# SAUSA300_1787 – HIT family protein, Staphylococcus aureus

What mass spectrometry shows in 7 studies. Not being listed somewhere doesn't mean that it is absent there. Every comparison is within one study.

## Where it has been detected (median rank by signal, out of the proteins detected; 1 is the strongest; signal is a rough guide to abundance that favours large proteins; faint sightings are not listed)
• cultured cells	rank 340 of 1400 (7 studies, 210 to 620)

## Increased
• Staphylococcus aureus USA300 LAC wild-type cells grown in TSB; 500 µM 2,2-dipyridyl (6 h) vs untreated: 1.5-fold (n=3)
• Staphylococcus aureus USA300 Lac (JE2) cells; 6 µM L15 (5 h) vs DMSO: 1.5-fold (n=4)
• cells of Staphylococcus aureus USA300 LAC grown in TSB; 16 h vs 3 h of growth: 2.8-fold (n=4)
• secreted proteins from Staphylococcus aureus USA300 LAC cultures grown in TSB; 16 h vs 3 h of growth: 4.4-fold (n=4)

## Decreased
• Staphylococcus aureus USA300 JE2 transposon mutants grown overnight in Todd Hewitt broth; Stk1 (pknB) disruption vs control sdrE disruption: 1.6-fold (n=4)
• Staphylococcus aureus JE2 (MRSA) cultures grown on agar; growth in milk vs growth on BHI: 2.4-fold (n=5)
• Staphylococcus aureus JE2 (MRSA) cultures grown on agar; growth in milk vs growth on bovine serum: 2.4-fold (n=5)